# Rattus norvegicus Protein FAM234A (Fam234a) [Q5M7W6]

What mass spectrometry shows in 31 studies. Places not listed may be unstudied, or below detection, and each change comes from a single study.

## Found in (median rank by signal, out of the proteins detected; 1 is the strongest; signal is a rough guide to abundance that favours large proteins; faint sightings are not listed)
* INS-1 cells; no. 800 of 5000 (1 study)
* INS-1E cells; no. 1400 of 10000 (1 study)
* INS-1 832/13 cells; no. 1000 of 3200 (1 study)
* glomerulus; no. 1800 of 6200 (1 study)
* Sertoli cells; no. 1700 of 4400 (1 study)
* kidney tubules; no. 2100 of 5900 (1 study)
* kidney; no. 1700 of 4000 (4 studies, 1300 to 2300)
* heart left ventricle; no. 1700 of 3900 (1 study)
* heart; no. 2100 of 5500 (4 studies, 1800 to 2800)
* trigeminal ganglion; no. 2200 of 4800 (1 study)
* lung; no. 2800 of 7600 (2 studies, 2600 to 2900)
* cultured neuronal cells; no. 2600 of 6300 (1 study)
* liver; no. 2200 of 4300 (4 studies, 1700 to 2700)
* spinal cord; no. 2900 of 4900 (3 studies, 1800 to 4200)
* neurointermediate lobe of pituitary; no. 3500 of 7000 (1 study)
* prostate; no. 2600 of 3900 (1 study)
* spermatocytes; no. 2800 of 4300 (1 study)
* bone marrow mesenchymal stromal cells; no. 3600 of 7300 (1 study)
* submandibular gland; no. 3000 of 4700 (1 study)
* testis; no. 3700 of 5600 (1 study)
* cardiomyocytes; no. 3700 of 5500 (1 study)
* hippocampus; no. 5100 of 8500 (2 studies, 4000 to 6100)

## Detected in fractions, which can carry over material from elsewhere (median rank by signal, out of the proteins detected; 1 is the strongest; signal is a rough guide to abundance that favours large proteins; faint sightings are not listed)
* INS-1E cells, nucleus; no. 700 of 9300 (1 study)
* INS-1E cells, membranes; no. 2000 of 9300 (1 study)

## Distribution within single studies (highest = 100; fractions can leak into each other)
* kidney 100, skeletal muscle 67, lung 62, testis 45
* fractions of INS-1E cells: nucleus 100, whole 27, membranes 14, cytoplasm 2

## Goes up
* Torin1 vs untreated, Fam134a knockout — rat RCS chondrosarcoma cells — 1.5× (n=4)

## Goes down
* angiotumoroid (tumor cells plus microvascular fragments) vs microvascular fragment spheroid — angiotumoroids of primary rat breast tumor cells co-cultured with adipose-derived microvascular fragments in low-attachment culture vs spheroids of rat adipose-derived microvascular fragments grown in low-attachment culture — 2.1× (n=4)

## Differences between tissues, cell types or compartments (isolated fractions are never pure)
* cytoplasm vs total lysate — Rattus norvegicus INS-1E cells — 17× lower (n=3)
* membrane fraction vs total lysate — Rattus norvegicus INS-1E cells — 2.1× lower (n=3)
* nucleus vs total lysate — Rattus norvegicus INS-1E cells — 3.5× higher (n=3)
* lung vs kidney — Rattus norvegicus — 1.7× lower (n=4)
* testis vs kidney — Rattus norvegicus — 2.1× lower (n=4)